## PE P-18:1_17:0

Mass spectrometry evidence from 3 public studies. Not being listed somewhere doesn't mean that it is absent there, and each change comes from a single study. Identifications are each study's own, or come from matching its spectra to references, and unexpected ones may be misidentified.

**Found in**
right ventricle (Ovis aries)	2 studies
superior frontal grey matter (Homo sapiens)	1 study
superior frontal white matter (Homo sapiens)	1 study
superior parietal grey matter (Homo sapiens)	1 study
superior parietal white matter (Homo sapiens)	1 study